## LOC114669858, Creatine kinase U-type, mitochondrial in Macaca mulatta [F7B6Y1]

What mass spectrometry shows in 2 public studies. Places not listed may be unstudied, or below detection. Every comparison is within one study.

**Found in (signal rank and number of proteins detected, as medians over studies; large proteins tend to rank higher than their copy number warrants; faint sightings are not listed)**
- hippocampus: rank 120 of 5800 (1 study)
- hypothalamus: rank 190 of 6100 (1 study)
- dorsolateral prefrontal cortex: rank 81 of 1100 (1 study)
- superior temporal gyrus: rank 200 of 6000 (1 study)
- duodenum: rank 210 of 5900 (1 study)
- frontal pole: rank 230 of 6000 (1 study)
- supramarginal gyrus: rank 250 of 6200 (1 study)
- primary visual cortex: rank 110 of 1200 (1 study)
- entorhinal cortex: rank 130 of 1300 (1 study)
- ileocecum: rank 320 of 5300 (1 study)
- facial skin: rank 310 of 3400 (1 study)
- cecum: rank 640 of 6500 (1 study)
- stomach: rank 680 of 6600 (1 study)
- pituitary gland: rank 720 of 7200 (1 study)
- kidney: rank 1000 of 5900 (1 study)
- fallopian tube: rank 1600 of 6400 (1 study)
- pancreas: rank 1700 of 5300 (1 study)
- adrenal gland: rank 2200 of 7100 (1 study)
- skin of back: rank 3200 of 5300 (1 study)
- lung: rank 4200 of 6200 (1 study)